## Differentiated versus proliferating dystrophin-deficient pig muscle satellite cells (1 to 246 of 493)

Satellite cells were isolated from skeletal muscle of 3-day-old piglets carrying a dystrophin-deficient mutation that models Duchenne muscular dystrophy, and expanded in culture. Cultures were either kept proliferating in growth medium with 20% fetal bovine serum or induced to fuse into multinucleated myotubes by switching to a low-nutrient medium with 5% horse serum. Proliferating and differentiated samples came from the same animals at neighbouring passages.

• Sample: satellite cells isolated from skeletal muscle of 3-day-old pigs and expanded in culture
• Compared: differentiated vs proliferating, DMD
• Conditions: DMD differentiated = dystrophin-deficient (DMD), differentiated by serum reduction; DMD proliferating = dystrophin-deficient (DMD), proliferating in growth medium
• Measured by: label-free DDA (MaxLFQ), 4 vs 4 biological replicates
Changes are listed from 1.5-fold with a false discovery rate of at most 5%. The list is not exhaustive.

Of 2571 proteins compared, 246 were higher and 247 lower in “DMD differentiated” than in “DMD proliferating”.

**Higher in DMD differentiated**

| id | description | factor | same direction in | q |
| --- | --- | --- | --- | --- |
| XP_020946053.1 | epiplakin | 150-fold | 4/4 | 8e-07 |
| XP_013836784.2 | myosin-3 | 67-fold | 4/4 | 1e-05 |
| NP_001230595.1 | alpha-actinin-2 | 19-fold | 4/4 | 0.004 |
| XP_020942363.1 | sarcalumenin isoform X3 | 19-fold | 4/4 | 0.0005 |
| NP_001137400.1 | xin actin-binding repeat-containing protein 1 | 17-fold | 4/4 | 0.004 |
| XP_020919722.1 | troponin I, slow skeletal muscle isoform X1 | 14-fold | 4/4 | 0.0004 |
| NP_001295175.1 | ATP-binding cassette, sub-family B (MDR/TAP), member 1 | 14-fold | 4/4 | 1e-05 |
| XP_020921928.1 | myosin-8 isoform X1 | 13-fold | 4/4 | 8e-05 |
| NP_001244282.2 | troponin T, cardiac muscle isoform 6 | 11-fold | 4/4 | 0.0004 |
| NP_999514.1 | pyruvate carboxylase, mitochondrial | 11-fold | 4/4 | 3e-05 |
| XP_003124542.3 | tripartite motif-containing protein 72 | 11-fold | 4/4 | 0.002 |
| NP_001153085.1 | NAD(P)H dehydrogenase [quinone] 1 | 10-fold | 4/4 | 4e-07 |
| CNN1 | Calponin-1 | 9.7-fold | 4/4 | 0.0003 |
| MYL4 | Myosin light chain 4 | 7.6-fold | 4/4 | 0.002 |
| NP_001006592.1 | myosin regulatory light chain 11 | 7.2-fold | 4/4 | 0.0004 |
| XP_020945654.1 | calsequestrin-2 | 6.3-fold | 4/4 | 0.0003 |
| NP_001230148.1 | protein Niban 1 | 6.2-fold | 4/4 | 2e-05 |
| CRYAB | Alpha-crystallin B chain | 5.4-fold | 4/4 | 5e-05 |
| TNNC1 | Troponin C, slow skeletal and cardiac muscles | 4.7-fold | 4/4 | 9e-05 |
| NP_001165839.1 | cysteine and glycine-rich protein 3 | 4.7-fold | 4/4 | 0.0002 |
| XP_003359286.3 | synaptopodin 2-like protein isoform X2 | 4.7-fold | 4/4 | 1e-05 |
| XP_020926049.1 | transgelin-3 | 4.6-fold | 4/4 | 0.0003 |
| XP_020927845.1 | actin, aortic smooth muscle isoform X1 | 4.6-fold | 4/4 | 3e-07 |
| TPM1 | Tropomyosin alpha-1 chain | 4.5-fold | 4/4 | 2e-05 |
| XP_020920570.1 | retinal dehydrogenase 1 | 4.4-fold | 4/4 | 0.004 |
| NP_001106913.1 | protein unc-45 homolog B | 4.3-fold | 4/4 | 0.0009 |
| ANPEP | Aminopeptidase N | 4.2-fold | 4/4 | 4e-05 |
| XP_020924672.1 | sarcolemmal membrane-associated protein isoform X1 | 4-fold | 4/4 | 0.0003 |
| NP_999539.2 | myosin light chain 1/3, skeletal muscle isoform | 4-fold | 4/4 | 3e-05 |
| XP_020934828.1 | caldesmon isoform X6 | 3.8-fold | 4/4 | 2e-06 |
| NP_001033715.3 | aldo-keto reductase family 1, member C-like 1 | 3.7-fold | 4/4 | 2e-05 |
| XP_001927133.1 | uncharacterized protein C1orf198 homolog | 3.7-fold | 4/4 | 5e-06 |
| XP_005659582.1 | tropomyosin alpha-1 chain isoform X13 | 3.7-fold | 4/4 | 0.0002 |
| GPX1 | Glutathione peroxidase 1 | 3.6-fold | 4/4 | 5e-06 |
| EPHX1 | Epoxide hydrolase 1 | 3.5-fold | 4/4 | 0.0009 |
| XP_005660265.1 | tropomyosin beta chain isoform X3 | 3.4-fold | 4/4 | 1e-06 |
| XP_020951049.1 | filamin-binding LIM protein 1 | 3.4-fold | 4/4 | 1e-05 |
| INPPL1 | Phosphatidylinositol 3,4,5-trisphosphate 5-phosphatase 2 | 3.3-fold | 4/4 | 2e-05 |
| POR | NADPH--cytochrome P450 reductase | 3.3-fold | 4/4 | 0.0002 |
| NP_001231465.1 | thrombospondin-1 precursor | 3.2-fold | 4/4 | 7e-05 |
| XP_020926442.1 | 1,4-alpha-glucan-branching enzyme | 3.2-fold | 4/4 | 0.0001 |
| XP_020949216.1 | liver carboxylesterase isoform X1 | 3.2-fold | 4/4 | 0.0007 |
| XP_001924368.2 | NADP-dependent malic enzyme | 3.2-fold | 4/4 | 2e-06 |
| XP_020956357.1 | synaptopodin-2 isoform X1 | 3.1-fold | 4/4 | 5e-05 |
| XP_005660264.1 | tropomyosin beta chain isoform X2 | 3.1-fold | 4/4 | 8e-06 |
| XP_005663367.1 | farnesyl pyrophosphate synthase isoform X4 | 3-fold | 4/4 | 8e-07 |
| XP_005667358.1 | acetyl-CoA acetyltransferase, mitochondrial isoform X1 | 3-fold | 4/4 | 3e-06 |
| XP_003359596.1 | kelch-like protein 41 | 3-fold | 4/4 | 0.0004 |
| XP_020928763.1 | bifunctional 3-phosphoadenosine 5-phosphosulfate synthase 2 isoform X2 | 2.9-fold | 4/4 | 0.0003 |
| XP_020920493.1 | integrin alpha-8 | 2.9-fold | 4/4 | 0.0007 |
| DHRS4 | Dehydrogenase/reductase SDR family member 4 | 2.8-fold | 4/4 | 0.003 |
| CKM | Creatine kinase M-type | 2.8-fold | 4/4 | 0.008 |
| NP_001123277.1 | carnitine O-palmitoyltransferase 1, liver isoform | 2.8-fold | 4/4 | 0.0002 |
| XP_020928969.1 | palladin isoform X2 | 2.8-fold | 4/4 | 5e-06 |
| XP_001929591.1 | protein S100-A2 | 2.7-fold | 4/4 | 0.004 |
| XP_013854793.2 | dnaJ homolog subfamily B member 4 isoform X1 | 2.7-fold | 4/4 | 3e-06 |
| XP_020940135.1 | tropomyosin alpha-1 chain isoform X3 | 2.7-fold | 4/4 | 8e-06 |
| XP_020957883.1 | voltage-dependent calcium channel subunit alpha-2/delta-1 isoform X9 | 2.7-fold | 4/4 | 0.0003 |
| XP_013844693.1 | tryptophan--tRNA ligase, cytoplasmic | 2.6-fold | 4/4 | 6e-05 |
| MYL9 | Myosin regulatory light polypeptide 9 | 2.6-fold | 4/4 | 0.0001 |
| XP_003354007.2 | calponin-2 | 2.6-fold | 4/4 | 1e-06 |
| XP_005668301.1 | isopentenyl-diphosphate Delta-isomerase 1 isoform X2 | 2.6-fold | 4/4 | 1e-05 |
| XP_005665433.3 | nexilin isoform X2 | 2.6-fold | 4/4 | 2e-06 |
| XP_003129916.2 | heat shock protein beta-2 | 2.5-fold | 4/4 | 0.001 |
| XP_020949533.1 | beta-2-syntrophin | 2.5-fold | 4/4 | 0.0002 |
| XP_020944132.1 | rho guanine nucleotide exchange factor 2 isoform X12 | 2.5-fold | 4/4 | 1e-06 |
| XP_013854612.1 | four and a half LIM domains protein 3 isoform X1 | 2.5-fold | 4/4 | 2e-05 |
| PTGR1 | Prostaglandin reductase 1 | 2.5-fold | 4/4 | 0.0003 |
| NP_001034835.1 | fatty acid-binding protein 5 | 2.5-fold | 4/4 | 0.0001 |
| XP_020947945.1 | sulfide:quinone oxidoreductase, mitochondrial isoform X1 | 2.5-fold | 4/4 | 0.0009 |
| XP_001926622.4 | mitochondrial 10-formyltetrahydrofolate dehydrogenase | 2.4-fold | 4/4 | 4e-07 |
| NP_999090.2 | adhesion G protein-coupled receptor E5 precursor | 2.4-fold | 4/4 | 8e-06 |
| XP_005662598.1 | reticulon-4 isoform X3 | 2.4-fold | 4/4 | 7e-05 |
| XP_001928380.1 | acetyl-CoA acetyltransferase, cytosolic | 2.4-fold | 4/4 | 1e-05 |
| NP_001230432.1 | adipogenesis regulatory factor | 2.4-fold | 4/4 | 0.02 |
| NP_001233172.1 | carnitine O-palmitoyltransferase 2, mitochondrial precursor | 2.3-fold | 4/4 | 0.0004 |
| XP_020925965.1 | follistatin-related protein 1 isoform X1 | 2.3-fold | 4/4 | 2e-05 |

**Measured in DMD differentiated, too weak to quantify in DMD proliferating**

| id | protein name | replicates detected |
| --- | --- | --- |
| XP_003359182.2 | transmembrane protein 119 | 4/4 |
| XP_020931125.1 | nebulin | 4/4 |
| NP_001231461.1 | dehydrogenase/reductase SDR family member 11 | 4/4 |
| TNNT3 | Troponin T, fast skeletal muscle | 4/4 |
| NP_998956.1 | myosin regulatory light chain 2, ventricular/cardiac muscle isoform | 4/4 |
| XP_020937309.1 | cysteine-rich protein 1 | 4/4 |
| XP_005657482.2 | LIM domain-binding protein 3 | 4/4 |
| CD59 | CD59 glycoprotein | 4/4 |
| XP_020941276.1 | histone-lysine N-methyltransferase SMYD1 isoform X1 | 4/4 |
| NP_998998.2 | CCN family member 2 precursor | 4/4 |
| ACTA1 | Actin, alpha skeletal muscle | 4/4 |
| XP_013846326.1 | 3-beta-hydroxysteroid-Delta(8),Delta(7)-isomerase isoform X1 | 4/4 |
| XP_001925482.1 | RNA-binding protein 24 | 4/4 |
| XP_013836978.2 | kelch-like protein 40 | 4/4 |
| XP_020939907.1 | very low-density lipoprotein receptor isoform X2 | 4/4 |
| XP_020956362.1 | ankyrin-2 | 4/4 |
| XP_001928555.1 | RWD domain-containing protein 1 isoform X1 | 4/4 |
| XP_020926763.1 | THUMP domain-containing protein 3 | 4/4 |
| XP_013849177.1 | protein NipSnap homolog 3A-like isoform X2 | 4/4 |
| NP_001231060.1 | ferritin light chain | 4/4 |
| XP_020920183.1 | leiomodin-1 | 4/4 |
| XP_020950232.1 | echinoderm microtubule-associated protein-like 2 isoform X4 | 4/4 |
| XP_020938417.1 | carnosine synthase 1 isoform X2 | 4/4 |
| NP_001038039.1 | cGMP-dependent protein kinase 1 | 4/4 |
| XP_020941207.1 | rho-related GTP-binding protein RhoB isoform X1 | 4/4 |
| XP_005671069.2 | ankyrin-3 | 4/4 |
| ACY1 | Aminoacylase-1 | 4/4 |
| XP_020948844.1 | NAD-dependent protein deacetylase sirtuin-2 isoform X1 | 4/4 |
| XP_020940460.1 | palladin-like | 4/4 |
| XP_020931709.1 | glutaminase kidney isoform, mitochondrial isoform X1 | 4/4 |
| NP_001231187.1 | NADP-dependent malic enzyme, mitochondrial | 4/4 |
| XP_020923106.1 | unconventional myosin-Id isoform X3 | 4/4 |
| XP_020957836.1 | folate receptor 2 isoform X1 | 4/4 |
| XP_020932348.1 | ADP-ribosylation factor-like protein 15 isoform X4 | 4/4 |
| XP_001927300.5 | A-kinase anchor protein 12 | 4/4 |

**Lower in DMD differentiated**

| gene or accession | name | factor | same direction in | q |
| --- | --- | --- | --- | --- |
| XP_020931503.1 | DNA replication licensing factor MCM6 | 18-fold | 4/4 | 2e-05 |
| XP_003483287.1 | DNA replication licensing factor MCM2 | 17-fold | 3/3 | 8e-07 |
| XP_020941852.1 | DNA replication licensing factor MCM7 isoform X1 | 16-fold | 3/3 | 5e-06 |
| XP_001924848.1 | DNA replication licensing factor MCM3 | 16-fold | 4/4 | 9e-08 |
| XP_020937128.1 | DNA replication licensing factor MCM5 | 8.8-fold | 4/4 | 9e-08 |
| XP_020931400.1 | collagen alpha-3(VI) chain | 7.9-fold | 4/4 | 0.0001 |
| XP_020945077.1 | DNA replication licensing factor MCM4 | 7.3-fold | 4/4 | 8e-07 |
| XP_020921874.1 | importin subunit alpha-1 isoform X1 | 7.1-fold | 4/4 | 0.0006 |
| XP_020929284.1 | interleukin-33 isoform X1 | 5.2-fold | 2/2 | 0.0001 |
| XP_005663209.1 | UDP-N-acetylhexosamine pyrophosphorylase isoform X2 | 5.1-fold | 4/4 | 5e-05 |
| XP_013837622.1 | structural maintenance of chromosomes protein 4 isoform X2 | 4.7-fold | 3/3 | 5e-05 |
| XP_020954088.1 | histone H1.1 | 4.4-fold | 4/4 | 2e-06 |
| XP_005671073.1 | cyclin-dependent kinase 1 isoform X1 | 4.1-fold | 4/4 | 8e-06 |
| XP_003130317.3 | laminin subunit beta-1 | 4-fold | 4/4 | 0.002 |
| NP_001278854.1 | proliferating cell nuclear antigen | 3.9-fold | 4/4 | 3e-07 |
| XP_020947963.1 | epidermal growth factor receptor kinase substrate 8 isoform X4 | 3.6-fold | 3/3 | 8e-07 |
| ENO3 | Beta-enolase | 3.6-fold | 4/4 | 7e-06 |
| XP_001927130.1 | 5-nucleotidase | 3.6-fold | 4/4 | 0.0004 |
| XP_020922599.1 | structural maintenance of chromosomes protein 2 isoform X1 | 3.6-fold | 3/3 | 3e-05 |
| HMOX1 | Heme oxygenase 1 | 3.6-fold | 4/4 | 0.0002 |
| XP_003121377.4 | absent in melanoma 1 protein isoform X3 | 3.4-fold | 3/3 | 0.002 |
| XP_020954555.1 | tight junction protein ZO-1 isoform X15 | 3.2-fold | 4/4 | 0.001 |
| NP_001153558.1 | prothymosin alpha | 3.1-fold | 4/4 | 4e-07 |
| XP_020942003.1 | general transcription factor II-I isoform X6 | 3.1-fold | 4/4 | 0.0001 |
| XP_020935200.1 | long-chain-fatty-acid--CoA ligase 4 isoform X2 | 3.1-fold | 4/4 | 0.0001 |
| XP_003129222.2 | SWI/SNF-related matrix-associated actin-dependent regulator of chromatin subfamily A member 5 | 3-fold | 4/4 | 0.0006 |
| XP_020918083.1 | ribonucleoside-diphosphate reductase large subunit | 3-fold | 4/4 | 1e-06 |
| HMGB2 | High mobility group protein B2 | 2.9-fold | 4/4 | 1e-06 |
| XP_005663414.1 | protein S100-A4 isoform X2 | 2.8-fold | 4/4 | 0.008 |
| HMGN2 | Non-histone chromosomal protein HMG-17 | 2.8-fold | 4/4 | 0.03 |
| XP_005671509.1 | structural maintenance of chromosomes protein 3 | 2.8-fold | 4/4 | 0.0001 |
| XP_020953785.1 | high mobility group protein HMG-I/HMG-Y isoform X1 | 2.8-fold | 4/4 | 7e-05 |
| XP_020919488.1 | cytosolic phospholipase A2 | 2.7-fold | 4/4 | 0.02 |
| XP_020945578.1 | acidic leucine-rich nuclear phosphoprotein 32 family member E isoform X1 | 2.7-fold | 4/4 | 2e-05 |
| NP_001230508.1 | thymidylate synthase | 2.6-fold | 4/4 | 0.001 |
| XP_003131870.1 | replication protein A 70 kDa DNA-binding subunit | 2.6-fold | 4/4 | 1e-06 |
| XP_020931738.1 | integrin alpha-6 | 2.6-fold | 3/3 | 0.003 |
| XP_020952399.1 | nuclear autoantigenic sperm protein isoform X1 | 2.6-fold | 4/4 | 2e-06 |
| XP_003483722.2 | histone acetyltransferase type B catalytic subunit | 2.5-fold | 3/3 | 0.0005 |
| ADSS2 | Adenylosuccinate synthetase isozyme 2 | 2.5-fold | 4/4 | 0.0002 |
| XP_020938543.1 | 1-phosphatidylinositol 4,5-bisphosphate phosphodiesterase beta-3 | 2.4-fold | 4/4 | 0.0002 |
| NP_001026962.1 | H1.3 linker histone, cluster member | 2.4-fold | 4/4 | 5e-06 |
| XP_020922412.1 | E3 ubiquitin-protein ligase SMURF2 isoform X1 | 2.4-fold | 2/2 | 0.007 |
| XP_020937174.1 | inverted formin-2 | 2.4-fold | 4/4 | 6e-05 |
| XP_020935286.1 | dihydrofolate reductase isoform X1 | 2.4-fold | 4/4 | 2e-06 |
| STMN1 | Stathmin | 2.3-fold | 4/4 | 1e-06 |
| XP_020955502.1 | histone H2B type 1-J | 2.3-fold | 4/4 | 1e-05 |
| XP_020924390.1 | SWI/SNF complex subunit SMARCC1 | 2.3-fold | 4/4 | 0.0002 |
| NP_001230736.1 | peptidyl-prolyl cis-trans isomerase FKBP10 precursor | 2.3-fold | 4/4 | 6e-06 |
| XP_020923719.1 | dual specificity mitogen-activated protein kinase kinase 3 isoform X6 | 2.3-fold | 3/3 | 0.0002 |
| IL18 | Interleukin-18 | 2.3-fold | 4/4 | 0.002 |
| XP_005665969.1 | SRSF protein kinase 1 isoform X1 | 2.3-fold | 4/4 | 0.0009 |
| XP_020946400.1 | putative helicase MOV-10 isoform X2 | 2.2-fold | 4/4 | 0.001 |
| XP_020952203.1 | dedicator of cytokinesis protein 7 isoform X1 | 2.2-fold | 4/4 | 0.0001 |
| XP_003135172.3 | structural maintenance of chromosomes protein 1A isoform X2 | 2.2-fold | 4/4 | 0.001 |
| XP_003355451.1 | aladin | 2.2-fold | 4/4 | 7e-05 |
| XP_005660149.1 | PC4 and SFRS1-interacting protein isoform X1 | 2.2-fold | 3/3 | 3e-05 |
| XP_020955504.1 | histone H2B type 1-K | 2.2-fold | 4/4 | 1e-05 |
| XP_020940895.1 | cytoskeleton-associated protein 5 isoform X4 | 2.2-fold | 4/4 | 6e-05 |
| XP_003122675.1 | flap endonuclease 1 | 2.1-fold | 4/4 | 5e-05 |
| XP_020935781.1 | high mobility group protein B3 isoform X2 | 2.1-fold | 3/3 | 0.0003 |
| XP_020946953.1 | plexin-B2 isoform X4 | 2.1-fold | 4/4 | 0.005 |
| XP_020954735.1 | CD276 antigen | 2.1-fold | 4/4 | 0.001 |
| XP_005664792.3 | aldehyde dehydrogenase family 16 member A1 isoform X10 | 2.1-fold | 4/4 | 0.0003 |
| XP_020953010.1 | EH domain-containing protein 4 | 2.1-fold | 4/4 | 7e-06 |
| NP_001231871.1 | replication protein A 32 kDa subunit | 2.1-fold | 4/4 | 3e-05 |
| HMGB1 | High mobility group protein B1 | 2.1-fold | 4/4 | 9e-07 |
| XP_003359391.1 | nucleoplasmin-3 | 2-fold | 4/4 | 0.0003 |
| XP_003357689.2 | poly | 2-fold | 4/4 | 2e-05 |
| NP_001230827.1 | WD40 repeat-containing protein SMU1 | 2-fold | 4/4 | 0.006 |
| NP_001231402.1 | cation-independent mannose-6-phosphate receptor precursor | 2-fold | 4/4 | 2e-05 |
| XP_020954448.1 | equilibrative nucleoside transporter 1 isoform X1 | 2-fold | 3/3 | 0.0008 |
| XP_020958082.1 | replication protein A 14 kDa subunit | 2-fold | 4/4 | 8e-05 |
| XP_020936706.1 | sulfhydryl oxidase 2 isoform X1 | 2-fold | 4/4 | 0.0001 |
| XP_003135004.1 | histone-binding protein RBBP7 isoform X3 | 2-fold | 4/4 | 5e-06 |
| XP_003130816.5 | phosphoribosyltransferase domain-containing protein 1 isoform X1 | 2-fold | 4/4 | 5e-05 |
| XP_020920048.1 | lamin-B receptor | 2-fold | 3/3 | 0.0001 |

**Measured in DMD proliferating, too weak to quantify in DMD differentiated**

| gene or accession | description | replicates detected |
| --- | --- | --- |
| XP_020926091.1 | protein CIP2A isoform X1 | 4/4 |
| XP_003353419.1 | deoxyuridine 5-triphosphate nucleotidohydrolase, mitochondrial isoform X2 | 4/4 |
| NP_001231166.1 | nuclear ubiquitous casein and cyclin-dependent kinase substrate 1 | 4/4 |
| XP_005666626.1 | recombining binding protein suppressor of hairless isoform X4 | 4/4 |
| XP_020932863.1 | activity-dependent neuroprotector homeobox protein isoform X1 | 4/4 |
| XP_020937688.1 | DNA (cytosine-5)-methyltransferase 1 isoform X3 | 4/4 |
| XP_020943509.1 | ribonucleoside-diphosphate reductase subunit M2 | 4/4 |
| XP_020918147.1 | prolyl 4-hydroxylase subunit alpha-3 isoform X1 | 4/4 |
| XP_003355849.1 | DNA-directed RNA polymerase II subunit RPB3 | 4/4 |
| XP_020956717.1 | condensin complex subunit 3 | 4/4 |
| XP_020939697.1 | E3 ubiquitin-protein ligase UHRF1 | 4/4 |
| XP_020929947.1 | interferon regulatory factor 2-binding protein 2 isoform X2 | 4/4 |
| NP_001231497.1 | oxidized purine nucleoside triphosphate hydrolase | 4/4 |
| XP_003129271.1 | mitotic spindle assembly checkpoint protein MAD2A | 4/4 |
| XP_013840876.1 | ubiquitin-conjugating enzyme E2 C | 4/4 |
| XP_005662946.1 | double-strand-break repair protein rad21 homolog | 4/4 |
| XP_020921593.1 | rho guanine nucleotide exchange factor 7 isoform X10 | 4/4 |
| XP_020929406.1 | proliferation marker protein Ki-67 isoform X9 | 4/4 |
| XP_001924252.1 | endoplasmic reticulum metallopeptidase 1 isoform X1 | 4/4 |
| XP_003129836.2 | double-strand break repair protein MRE11 | 4/4 |
| XP_013845300.1 | metalloproteinase inhibitor 2 isoform X3 | 4/4 |
| XP_003128019.3 | phospholipid phosphatase 3 isoform X1 | 4/4 |
| XP_020942753.1 | condensin complex subunit 2 isoform X2 | 4/4 |
| NP_001231802.1 | small acidic protein | 4/4 |
| NP_001121930.1 | tyrosine-protein kinase receptor UFO precursor | 4/4 |
| XP_020933985.1 | tumor suppressor candidate 3 isoform X4 | 4/4 |
| XP_020934206.1 | anillin isoform X4 | 4/4 |
| NP_001231353.1 | pre-mRNA-splicing factor SPF27 | 4/4 |
| XP_020920295.1 | Golgi membrane protein 1 isoform X2 | 4/4 |
| XP_005670732.1 | replication factor C subunit 5 | 4/4 |
| XP_020929743.1 | kinetochore-associated protein 1 isoform X3 | 4/4 |
| XP_001929258.1 | purine nucleoside phosphorylase isoform X3 | 4/4 |
| NP_001231093.1 | DNA primase large subunit | 4/4 |
| XP_020955312.1 | ATP-dependent RNA helicase DDX24 | 4/4 |
| NP_001137199.1 | serine/threonine-protein kinase 26 | 4/4 |
| XP_020927440.1 | lymphokine-activated killer T-cell-originated protein kinase isoform X1 | 4/4 |
| XP_003125238.1 | mRNA decay activator protein ZFP36L2 | 4/4 |
| XP_005671557.1 | mini-chromosome maintenance complex-binding protein isoform X1 | 4/4 |
| XP_020925677.1 | replication factor C subunit 4 isoform X1 | 4/4 |
| XP_005671508.1 | survival of motor neuron-related-splicing factor 30 isoform X1 | 4/4 |
| XP_020919597.1 | E3 ubiquitin-protein ligase UHRF2 isoform X1 | 4/4 |
| TRIP13 | Pachytene checkpoint protein 2 homolog | 4/4 |
| XP_020926729.1 | ribosomal RNA processing protein 1 homolog B isoform X11 | 4/4 |
| XP_020948088.1 | condensin complex subunit 1 isoform X1 | 4/4 |
| XP_020922212.1 | thymidine kinase, cytosolic | 4/4 |
| XP_020950308.1 | DNA ligase 1 | 4/4 |
| TOP2A | DNA topoisomerase 2-alpha | 4/4 |
| NP_001240636.1 | ATP-dependent DNA helicase Q1 | 4/4 |
| NP_999172.1 | epidermal growth factor receptor precursor | 4/4 |
| NP_001092066.1 | quinone oxidoreductase-like protein 1 | 4/4 |
| XP_003358324.3 | phosphoribosylformylglycinamidine synthase | 4/4 |
| XP_020945330.1 | ras GTPase-activating-like protein IQGAP3 isoform X2 | 4/4 |
| XP_020957643.1 | influenza virus NS1A-binding protein isoform X1 | 4/4 |
| XP_003128856.3 | negative elongation factor A | 4/4 |
| XP_003123225.2 | ras-related protein Rab-3D | 4/4 |
| XP_003130870.3 | splicing factor 45 | 4/4 |
| NP_001231242.1 | probable dimethyladenosine transferase | 4/4 |

Differentiated cultures gain sarcomere and excitation–contraction proteins, including embryonic myosin-3, alpha-actinin-2, several troponins, calsequestrin-2 and creatine kinase M-type, while nebulin and skeletal alpha-actin are detected only after differentiation. The DNA replication licensing factors MCM2–7, PCNA and CDK1 fall sharply, consistent with cell-cycle exit. Cardiac and slow isoforms such as cardiac troponin T and ventricular myosin light chain 2 are typical of immature myotubes, and because the two conditions also differ in serum type and amount, part of the change may reflect the medium switch.